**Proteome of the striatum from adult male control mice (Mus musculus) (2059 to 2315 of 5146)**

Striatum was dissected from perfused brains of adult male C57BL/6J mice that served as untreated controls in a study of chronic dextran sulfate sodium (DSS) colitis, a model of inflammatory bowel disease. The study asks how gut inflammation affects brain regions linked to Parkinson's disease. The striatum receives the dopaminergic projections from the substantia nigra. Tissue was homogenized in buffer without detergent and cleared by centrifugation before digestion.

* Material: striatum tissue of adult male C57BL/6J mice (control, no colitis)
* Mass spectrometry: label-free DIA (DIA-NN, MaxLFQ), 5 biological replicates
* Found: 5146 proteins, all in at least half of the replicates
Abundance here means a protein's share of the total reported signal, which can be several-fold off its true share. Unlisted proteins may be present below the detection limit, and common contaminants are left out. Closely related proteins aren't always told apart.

2059. Methyl-CpG-binding protein 2 (Mecp2) [Q9Z2D6]: 43 ppm
2060. Dynactin subunit 6 (Dctn6) [Q9WUB4]: 43 ppm
2061. Rab GTPase-binding effector protein 1 (Rabep1) [O35551]: 43 ppm
2062. von Willebrand factor A domain-containing protein 8 (Vwa8) [Q8CC88]: 43 ppm
2063. Serine/arginine-rich splicing factor 5 (Srsf5) [O35326]: 43 ppm
2064. Guided entry of tail-anchored proteins factor CAMLG (Camlg) [P49070]: 43 ppm
2065. Lambda-crystallin homolog (Cryl1) [Q99KP3]: 43 ppm
2066. Large ribosomal subunit protein uL1 (Rpl10a) [P53026]: 43 ppm
2067. Coiled-coil domain-containing protein 91 (Ccdc91) [Q9D8L5]: 43 ppm
2068. RNA-binding protein 3 (Rbm3) [O89086]: 43 ppm
2069. Translationally-controlled tumor protein (Tpt1) [P63028]: 43 ppm
2070. E3 ubiquitin-protein ligase RNF123 (Rnf123) [Q5XPI3]: 43 ppm
2071. Transducin-like enhancer protein 1 (Tle1) [Q62440]: 43 ppm
2072. SLIT-ROBO Rho GTPase-activating protein 1 (Srgap1) [Q91Z69]: 43 ppm
2073. [Pyruvate dehydrogenase [acetyl-transferring]]-phosphatase 1, mitochondrial (Pdp1) [Q3UV70]: 43 ppm
2074. BRISC and BRCA1-A complex member 2 (Babam2) [Q8K3W0]: 43 ppm
2075. UV radiation resistance-associated protein (Uvrag) [Q8K245]: 43 ppm
2076. Lamin-B2 (Lmnb2) [P21619]: 43 ppm
2077. WD repeat domain 17 (Wdr17) [E9Q271]: 43 ppm
2078. cGMP-dependent 3',5'-cyclic phosphodiesterase (Pde2a) [Q922S4]: 43 ppm
2079. Tubulin alpha-8 chain (Tuba8) [Q9JJZ2]: 43 ppm
2080. Mitogen-activated protein kinase 8 (Mapk8) [Q91Y86]: 43 ppm
2081. 1-phosphatidylinositol 4,5-bisphosphate phosphodiesterase eta-2 (Plch2) [A2AP18]: 43 ppm
2082. Protein O-GlcNAcase (Oga) [Q9EQQ9]: 43 ppm
2083. Rho GTPase-activating protein 26 (Arhgap26) [Q6ZQ82]: 43 ppm
2084. Angio-associated migratory protein (Aamp) [J3QN89]: 43 ppm
2085. Disintegrin and metalloproteinase domain-containing protein 23 (Adam23) [Q9R1V7]: 43 ppm
2086. Solute carrier family 25 member 3 (Slc25a3) [Q8VEM8]: 43 ppm
2087. 2-oxoisovalerate dehydrogenase subunit beta, mitochondrial (Bckdhb) [Q6P3A8]: 43 ppm
2088. Calcium/calmodulin-dependent protein kinase type II subunit gamma (Camk2g) [Q923T9]: 43 ppm
2089. Pyruvate dehydrogenase phosphatase regulatory subunit, mitochondrial (Pdpr) [Q7TSQ8]: 43 ppm
2090. Ubiquitin carboxyl-terminal hydrolase 10 (Usp10) [P52479]: 42 ppm
2091. Glycerophosphocholine cholinephosphodiesterase ENPP6 (Enpp6) [Q8BGN3]: 42 ppm
2092. FAD synthase (Flad1) [Q8R123]: 42 ppm
2093. CCR4-NOT transcription complex subunit 1 (Cnot1) [Q6ZQ08]: 42 ppm
2094. Selenocysteine-specific elongation factor (Eefsec) [Q9JHW4]: 42 ppm
2095. Neuroserpin (Serpini1) [O35684]: 42 ppm
2096. Calmodulin-regulated spectrin-associated protein 1 (Camsap1) [A2AHC3]: 42 ppm
2097. Tyrosine--tRNA ligase, mitochondrial (Yars2) [Q8BYL4]: 42 ppm
2098. ADP-ribose pyrophosphatase, mitochondrial (Nudt9) [Q8BVU5]: 42 ppm
2099. Leucine-rich glioma-inactivated protein 1 (Lgi1) [Q9JIA1]: 42 ppm
2100. Amyloid-beta precursor protein (App) [P12023]: 42 ppm
2101. Nuclear protein localization protein 4 homolog (Nploc4) [P60670]: 42 ppm
2102. Peroxisomal multifunctional enzyme type 2 (Hsd17b4) [P51660]: 42 ppm
2103. Kynurenine--oxoglutarate transaminase 1 (Kyat1) [Q8BTY1]: 42 ppm
2104. Regulator of G-protein signaling 9 (Rgs9) [O54828]: 42 ppm
2105. Tryptophan 5-hydroxylase 2 (Tph2) [Q8CGV2]: 42 ppm
2106. RIKEN cDNA 1700037H04 gene (1700037H04Rik) [F8WIU1]: 42 ppm
2107. Striatin-interacting proteins 2 (Strip2) [Q8C9H6]: 42 ppm
2108. Soluble lamin-associated protein of 75 kDa (Fam169a) [Q5XG69]: 42 ppm
2109. Inter-alpha-trypsin inhibitor heavy chain H3 (Itih3) [Q61704]: 42 ppm
2110. RIMS-binding protein 2 (Rimbp2) [Q80U40]: 41 ppm
2111. Cyclin-dependent kinase 18 (Cdk18) [Q04899]: 41 ppm
2112. Serine/threonine-protein phosphatase 6 regulatory subunit 1 (Ppp6r1) [Q7TSI3]: 41 ppm
2113. Bridge-like lipid transfer protein family member 2 (Bltp2) [Q5SYL3]: 41 ppm
2114. Cholesterol 24-hydroxylase (Cyp46a1) [Q9WVK8]: 41 ppm
2115. Histone deacetylase 11 (Hdac11) [Q91WA3]: 41 ppm
2116. Nuclear cap-binding protein subunit 2 (Ncbp2) [Q9CQ49]: 41 ppm
2117. Sacsin (Sacs) [Q9JLC8]: 41 ppm
2118. Contactin-associated protein 1 (Cntnap1) [O54991]: 41 ppm
2119. Mitochondrial 2-oxoglutarate/malate carrier protein (Slc25a11) [Q9CR62]: 41 ppm
2120. Vacuolar protein sorting-associated protein 8 homolog (Vps8) [Q0P5W1]: 41 ppm
2121. Receptor-type tyrosine-protein phosphatase delta (Ptprd) [Q64487]: 41 ppm
2122. ER membrane protein complex subunit 1 (Emc1) [Q8C7X2]: 41 ppm
2123. Transforming acidic coiled-coil-containing protein 1 (Tacc1) [Q6Y685]: 41 ppm
2124. Arginyl-tRNA--protein transferase 1 (Ate1) [Q9Z2A5]: 41 ppm
2125. Phosphoacetylglucosamine mutase (Pgm3) [Q9CYR6]: 41 ppm
2126. Ubiquitin-protein ligase E3C (Ube3c) [Q80U95]: 41 ppm
2127. DnaJ homolog subfamily B member 11 (Dnajb11) [Q99KV1]: 41 ppm
2128. Alpha-tocopherol transfer protein-like (Ttpal) [Q9D3D0]: 41 ppm
2129. PSME3-interacting protein (Psme3ip1) [Q91WE2]: 41 ppm
2130. Cdc42 effector protein 4 (Cdc42ep4) [Q9JM96]: 41 ppm
2131. Nuclear factor 1 B-type (Nfib) [P97863]: 41 ppm
2132. NADH-ubiquinone oxidoreductase 75 kDa subunit, mitochondrial (Ndufs1) [Q91VD9]: 41 ppm
2133. 116 kDa U5 small nuclear ribonucleoprotein component (Eftud2) [O08810]: 41 ppm
2134. Ubiquitin-fold modifier-conjugating enzyme 1 (Ufc1) [Q9CR09]: 41 ppm
2135. ATP-dependent RNA helicase DDX42 (Ddx42) [Q810A7]: 41 ppm
2136. Rho GTPase-activating protein 6 (Arhgap6) [O54834]: 41 ppm
2137. Lysosomal phospholipase A and acyltransferase (Pla2g15) [Q8VEB4]: 41 ppm
2138. Cyclin-dependent kinase 9 (Cdk9) [Q99J95]: 41 ppm
2139. ProSAAS (Pcsk1n) [Q9QXV0]: 41 ppm
2140. Ras-related protein Rab-1A (Rab1a) [P62821]: 41 ppm
2141. NADPH-dependent 3-demethoxyubiquinone 3-hydroxylase, mitochondrial (Coq7) [P97478]: 41 ppm
2142. Ubiquinol-cytochrome c reductase complex assembly factor 1 (Uqcc1) [Q9CWU6]: 41 ppm
2143. Autophagy-related protein 9A (Atg9a) [Q68FE2]: 41 ppm
2144. Enoyl-[acyl-carrier-protein] reductase, mitochondrial (Mecr) [Q9DCS3]: 41 ppm
2145. Protein HEXIM1 (Hexim1) [Q8R409]: 41 ppm
2146. Ribosyldihydronicotinamide dehydrogenase [quinone] (Nqo2) [Q9JI75]: 41 ppm
2147. Ras-related protein M-Ras (Mras) [O08989]: 41 ppm
2148. Synaptopodin (Synpo) [Q8CC35]: 41 ppm
2149. Calcium/calmodulin-dependent protein kinase type 1B (Pnck) [Q9QYK9]: 41 ppm
2150. Gamma-aminobutyric acid receptor-associated protein-like 1 (Gabarapl1) [Q8R3R8]: 40 ppm
2151. Transcriptional coactivator YAP1 (Yap1) [P46938]: 40 ppm
2152. TBC1 domain family member 13 (Tbc1d13) [Q8R3D1]: 40 ppm
2153. Protoporphyrinogen oxidase (Ppox) [P51175]: 40 ppm
2154. Microtubule-associated serine/threonine-protein kinase 3 (Mast3) [Q3U214]: 40 ppm
2155. Small ribosomal subunit protein mS23 (Mrps23) [Q8VE22]: 40 ppm
2156. Phosphoglycerate mutase 2 (Pgam2) [O70250]: 40 ppm
2157. Methyltransferase-like 26 (Mettl26) [Q9DCS2]: 40 ppm
2158. Peripherin (Prph) [P15331]: 40 ppm
2159. tRNA (guanine(37)-N(1))-methyltransferase (Trmt5) [Q9D0C4]: 40 ppm
2160. IQ calmodulin-binding motif-containing protein 1 (Iqcb1) [Q8BP00]: 40 ppm
2161. Methylthioribose-1-phosphate isomerase (Mri1) [Q9CQT1]: 40 ppm
2162. Phosphatidylserine lipase ABHD16A (Abhd16a) [Q9Z1Q2]: 40 ppm
2163. Ras-specific guanine nucleotide-releasing factor 2 (Rasgrf2) [P70392]: 40 ppm
2164. SWI/SNF-related matrix-associated actin-dependent regulator of chromatin subfamily A member 2 (Smarca2) [Q6DIC0]: 40 ppm
2165. Ran-binding protein 9 (Ranbp9) [P69566]: 40 ppm
2166. ATP synthase peripheral stalk subunit b, mitochondrial (Atp5pb) [Q9CQQ7]: 40 ppm
2167. Surfeit locus protein 4 (Surf4) [Q64310]: 40 ppm
2168. Cystathionine beta-synthase (Cbs) [Q91WT9]: 39 ppm
2169. Rab11 family-interacting protein 5 (Rab11fip5) [Q8R361]: 39 ppm
2170. RNA-binding protein 25 (Rbm25) [B2RY56]: 39 ppm
2171. Sideroflexin-3 (Sfxn3) [Q91V61]: 39 ppm
2172. RalBP1-associated Eps domain-containing protein 2 (Reps2) [Q80XA6]: 39 ppm
2173. Cellular retinoic acid-binding protein 1 (Crabp1) [P62965]: 39 ppm
2174. E3 ubiquitin-protein ligase CBL (Cbl) [P22682]: 39 ppm
2175. Ensconsin (Map7) [O88735]: 39 ppm
2176. Bridge-like lipid transfer protein family member 3B (Bltp3b) [A2RSJ4]: 39 ppm
2177. Ankyrin repeat and sterile alpha motif domain-containing protein 1B (Anks1b) [Q8BIZ1]: 39 ppm
2178. COMM domain-containing protein 7 (Commd7) [Q8BG94]: 39 ppm
2179. Dedicator of cytokinesis protein 3 (Dock3) [Q8CIQ7]: 39 ppm
2180. Plastin-2 (Lcp1) [Q61233]: 39 ppm
2181. Ena/VASP-like protein (Evl) [P70429]: 39 ppm
2182. Glutamyl-tRNA(Gln) amidotransferase subunit B, mitochondrial (Gatb) [Q99JT1]: 39 ppm
2183. SEC23-interacting protein (Sec23ip) [Q6NZC7]: 39 ppm
2184. Rabenosyn-5 (Rbsn) [Q80Y56]: 39 ppm
2185. Tau-tubulin kinase 1 (Ttbk1) [Q6PCN3]: 39 ppm
2186. LIM and calponin homology domains-containing protein 1 (Limch1) [Q3UH68]: 39 ppm
2187. Developmentally-regulated GTP-binding protein 1 (Drg1) [P32233]: 39 ppm
2188. Arsenite methyltransferase (As3mt) [Q91WU5]: 39 ppm
2189. BRISC complex subunit Abraxas 2 (Abraxas2) [Q3TCJ1]: 39 ppm
2190. Serine/threonine-protein kinase TAO3 (Taok3) [Q8BYC6]: 39 ppm
2191. Transcription elongation factor A protein-like 5 (Tceal5) [Q8CCT4]: 39 ppm
2192. Dual specificity mitogen-activated protein kinase kinase 2 (Map2k2) [Q63932]: 38 ppm
2193. ADP-ribose glycohydrolase MACROD2 (Macrod2) [Q3UYG8]: 38 ppm
2194. Treacle protein (Tcof1) [O08784]: 38 ppm
2195. Engulfment and cell motility protein 1 (Elmo1) [Q8BPU7]: 38 ppm
2196. WW domain-containing oxidoreductase (Wwox) [Q91WL8]: 38 ppm
2197. EARP and GARP complex-interacting protein 1 (Eipr1) [Q8K0G5]: 38 ppm
2198. Serine/arginine-rich splicing factor 2 (Srsf2) [Q62093]: 38 ppm
2199. WASH complex subunit 4 (Washc4) [Q3UMB9]: 38 ppm
2200. DDB1- and CUL4-associated factor 7 (Dcaf7) [P61963]: 38 ppm
2201. Leucine-rich repeat and immunoglobulin-like domain-containing nogo receptor-interacting protein 1 (Lingo1) [Q9D1T0]: 38 ppm
2202. Rho guanine nucleotide exchange factor 9 (Arhgef9) [Q3UTH8]: 38 ppm
2203. Spindlin-1 (Spin1) [Q61142]: 38 ppm
2204. Mothers against decapentaplegic homolog 3 (Smad3) [Q8BUN5]: 38 ppm
2205. SH3 and multiple ankyrin repeat domains protein 1 (Shank1) [D3YZU1]: 38 ppm
2206. Brain acid soluble protein 1 (Basp1) [Q91XV3]: 38 ppm
2207. Sorting nexin-16 (Snx16) [Q8C080]: 38 ppm
2208. Tectonin beta-propeller repeat-containing 2 (Tecpr2) [Q3UH45]: 38 ppm
2209. Trafficking protein particle complex subunit 10 (Trappc10) [Q3TLI0]: 38 ppm
2210. Endoplasmic reticulum resident protein 44 (Erp44) [Q9D1Q6]: 38 ppm
2211. Rho GTPase-activating protein 21 (Arhgap21) [Q6DFV3]: 38 ppm
2212. Dual specificity mitogen-activated protein kinase kinase 7 (Map2k7) [Q8CE90]: 38 ppm
2213. Nucleoside diphosphate kinase homolog 7 (Nme7) [Q9QXL8]: 38 ppm
2214. RNA 3'-terminal phosphate cyclase (RtcA) [Q9D7H3]: 38 ppm
2215. Girdin (Ccdc88a) [Q5SNZ0]: 38 ppm
2216. Protein cereblon (Crbn) [Q8C7D2]: 38 ppm
2217. Spartin (Spart) [Q8R1X6]: 38 ppm
2218. Ras/Rap GTPase-activating protein SynGAP (Syngap1) [F6SEU4]: 38 ppm
2219. Phosphatidylinositol 3-kinase catalytic subunit type 3 (Pik3c3) [Q6PF93]: 37 ppm
2220. 5'-AMP-activated protein kinase subunit gamma-2 (Prkag2) [Q91WG5]: 37 ppm
2221. Probable E3 ubiquitin-protein ligase IRF2BPL (Irf2bpl) [Q8K3X4]: 37 ppm
2222. DnaJ homolog subfamily C member 3 (Dnajc3) [Q91YW3]: 37 ppm
2223. Casein kinase I isoform epsilon (Csnk1e) [Q9JMK2]: 37 ppm
2224. Structural maintenance of chromosomes protein 3 (Smc3) [Q9CW03]: 37 ppm
2225. Calcium-binding and coiled-coil domain-containing protein 1 (Calcoco1) [Q8CGU1]: 37 ppm
2226. 3-hydroxyisobutyrate dehydrogenase, mitochondrial (Hibadh) [Q99L13]: 37 ppm
2227. BSD domain-containing protein 1 (Bsdc1) [Q80Y55]: 37 ppm
2228. RNA cytosine C(5)-methyltransferase NSUN2 (Nsun2) [Q1HFZ0]: 37 ppm
2229. Proline-rich AKT1 substrate 1 (Akt1s1) [Q9D1F4]: 37 ppm
2230. Large ribosomal subunit protein mL65 (Mrps30) [Q9D0G0]: 37 ppm
2231. Nucleoside diphosphate kinase 3 (Nme3) [Q9WV85]: 37 ppm
2232. Tyrosine-protein phosphatase non-receptor type substrate 1 (Sirpa) [P97797]: 37 ppm
2233. Guanylate cyclase 1, soluble, alpha 2 (Gucy1a2) [F8VQK3]: 37 ppm
2234. Ran-binding protein 10 (Ranbp10) [Q6VN19]: 37 ppm
2235. Uroporphyrinogen decarboxylase (Urod) [P70697]: 37 ppm
2236. Protein unc-13 homolog A (Unc13a) [Q4KUS2]: 37 ppm
2237. Interferon-induced protein with tetratricopeptide repeats 3 (Ifit3) [Q64345]: 37 ppm
2238. NADH dehydrogenase [ubiquinone] iron-sulfur protein 3, mitochondrial (Ndufs3) [Q9DCT2]: 37 ppm
2239. Cyclin-dependent kinase 16 (Cdk16) [Q04735]: 37 ppm
2240. Coiled-coil domain-containing protein 124 (Ccdc124) [Q9D8X2]: 37 ppm
2241. AHNAK nucleoprotein 2 (Ahnak2) [F7DBB3]: 37 ppm
2242. Phosphatidylinositol 3-kinase regulatory subunit beta (Pik3r2) [O08908]: 37 ppm
2243. Splicing factor 3A subunit 1 (Sf3a1) [Q8K4Z5]: 37 ppm
2244. Copine-4 (Cpne4) [Q8BLR2]: 37 ppm
2245. Electrogenic sodium bicarbonate cotransporter 1 (Slc4a4) [O88343]: 37 ppm
2246. E3 ubiquitin-protein transferase MAEA (Maea) [Q4VC33]: 37 ppm
2247. Seizure 6-like protein (Sez6l) [Q6P1D5]: 37 ppm
2248. Platelet-activating factor acetylhydrolase (Pla2g7) [Q60963]: 37 ppm
2249. Receptor-type tyrosine-protein phosphatase-like N (Ptprn) [Q60673]: 37 ppm
2250. Calcium-transporting ATPase (Atp2b3) [A2ALL9]: 37 ppm
2251. Ras GTPase-activating protein-binding protein 1 (G3bp1) [P97855]: 37 ppm
2252. E3 ubiquitin-protein ligase RBBP6 (Rbbp6) [P97868]: 37 ppm
2253. Protein farnesyltransferase subunit beta (Fntb) [Q8K2I1]: 37 ppm
2254. LRP chaperone MESD (Mesd) [Q9ERE7]: 37 ppm
2255. Atypical kinase COQ8A, mitochondrial (Coq8a) [Q60936]: 37 ppm
2256. Protein-lysine N-trimethyltransferase SMYD5 (Smyd5) [Q3TYX3]: 37 ppm
2257. Eukaryotic translation initiation factor 2B, subunit 3 (Eif2b3) [B1AUN2]: 37 ppm
2258. U4/U6 small nuclear ribonucleoprotein Prp31 (Prpf31) [Q8CCF0]: 37 ppm
2259. 6-pyruvoyl tetrahydrobiopterin synthase (Pts) [Q9R1Z7]: 36 ppm
2260. CCR4-NOT transcription complex subunit 10 (Cnot10) [Q8BH15]: 36 ppm
2261. UDP-glucose 4-epimerase (Gale) [Q8R059]: 36 ppm
2262. DnaJ homolog subfamily A member 3, mitochondrial (Dnaja3) [Q99M87]: 36 ppm
2263. Diacylglycerol kinase iota (Dgki) [D3YWQ0]: 36 ppm
2264. Cilia- and flagella-associated protein 36 (Cfap36) [Q8C6E0]: 36 ppm
2265. Dehydrogenase/reductase SDR family member 7 (Dhrs7) [Q9CXR1]: 36 ppm
2266. E3 ubiquitin-protein ligase UBR1 (Ubr1) [O70481]: 36 ppm
2267. Ubiquitin-conjugating enzyme E2 H (Ube2h) [P62257]: 36 ppm
2268. Transmembrane emp24 domain-containing protein 2 (Tmed2) [Q9R0Q3]: 36 ppm
2269. ATP-dependent RNA helicase A (Dhx9) [O70133]: 36 ppm
2270. Neural cell adhesion molecule L1 (L1cam) [P11627]: 36 ppm
2271. AT-rich interactive domain-containing protein 1A (Arid1a) [A2BH40]: 36 ppm
2272. Palmitoyl thioesterase CPT1C (Cpt1c) [Q8BGD5]: 36 ppm
2273. Deoxynucleoside triphosphate triphosphohydrolase SAMHD1 (Samhd1) [Q60710]: 36 ppm
2274. Serine/threonine-protein phosphatase 6 catalytic subunit (Ppp6c) [Q9CQR6]: 36 ppm
2275. FAS-associated factor 2 (Faf2) [Q3TDN2]: 36 ppm
2276. Probable cysteine--tRNA ligase, mitochondrial (Cars2) [Q8BYM8]: 36 ppm
2277. Transgelin-2 (Tagln2) [Q9WVA4]: 36 ppm
2278. Flotillin-1 (Flot1) [O08917]: 36 ppm
2279. Secernin-2 (Scrn2) [Q8VCA8]: 36 ppm
2280. Protein Hikeshi (Hikeshi) [Q9DD02]: 36 ppm
2281. Expressed sequence AW551984 (AW551984) [Q8BGF0]: 36 ppm
2282. Mini-chromosome maintenance complex-binding protein (Mcmbp) [Q8R3C0]: 36 ppm
2283. Ras suppressor protein 1 (Rsu1) [Q01730]: 36 ppm
2284. Cytidine deaminase (Cda) [P56389]: 36 ppm
2285. Phosphoribosyl pyrophosphate synthase-associated protein 1 (Prpsap1) [Q9D0M1]: 36 ppm
2286. Nuclear pore complex protein Nup93 (Nup93) [Q8BJ71]: 36 ppm
2287. Bisphosphoglycerate mutase (Bpgm) [P15327]: 36 ppm
2288. Protein arginine N-methyltransferase 8 (Prmt8) [Q6PAK3]: 36 ppm
2289. RNA polymerase II subunit A C-terminal domain phosphatase (Ctdp1) [Q7TSG2]: 36 ppm
2290. Clavesin-2 (Clvs2) [Q8BG92]: 36 ppm
2291. Coiled-coil domain-containing protein 136 (Ccdc136) [Q3TVA9]: 36 ppm
2292. WD repeat domain phosphoinositide-interacting protein 4 (Wdr45) [Q91VM3]: 36 ppm
2293. Protein arginine methyltransferase NDUFAF7, mitochondrial (Ndufaf7) [Q9CWG8]: 36 ppm
2294. Small ribosomal subunit protein mS27 (Mrps27) [Q8BK72]: 35 ppm
2295. Ubiquitin-like domain-containing CTD phosphatase 1 (Ublcp1) [Q8BGR9]: 35 ppm
2296. Syntaxin-binding protein 3 (Stxbp3) [Q60770]: 35 ppm
2297. Amyloid beta precursor protein binding family B member 1 (Apbb1) [Q9QXJ1]: 35 ppm
2298. Megakaryocyte-associated tyrosine-protein kinase (Matk) [P41242]: 35 ppm
2299. Large ribosomal subunit protein uL3 (Rpl3) [P27659]: 35 ppm
2300. Nucleoporin SEH1 (Seh1l) [Q8R2U0]: 35 ppm
2301. RILP-like protein 1 (Rilpl1) [Q9JJC6]: 35 ppm
2302. E3 ubiquitin-protein ligase BRE1A (Rnf20) [Q5DTM8]: 35 ppm
2303. Striatin-3 (Strn3) [Q9ERG2]: 35 ppm
2304. WD repeat domain phosphoinositide-interacting protein 3 (Wdr45b) [Q9CR39]: 35 ppm
2305. Long-chain-fatty-acid--CoA ligase 1 (Acsl1) [P41216]: 35 ppm
2306. Brefeldin A-inhibited guanine nucleotide-exchange protein 3 (Arfgef3) [Q3UGY8]: 35 ppm
2307. ADP-ribosylation factor-binding protein GGA3 (Gga3) [Q8BMI3]: 35 ppm
2308. Zinc finger MYM-type protein 3 (Zmym3) [Q9JLM4]: 35 ppm
2309. Nuclear distribution protein nudE-like 1 (Ndel1) [Q9ERR1]: 35 ppm
2310. Consortin (Cnst) [Q8CBC4]: 35 ppm
2311. Kinesin-associated protein 3 (Kifap3) [P70188]: 35 ppm
2312. Lysosome-associated membrane glycoprotein 5 (Lamp5) [Q9D387]: 35 ppm
2313. Phosphatidylinositol 3,4,5-trisphosphate-dependent Rac exchanger 1 protein (Prex1) [Q69ZK0]: 35 ppm
2314. NudC domain-containing protein 2 (Nudcd2) [Q9CQ48]: 35 ppm
2315. Pumilio homolog 1 (Pum1) [Q80U78]: 35 ppm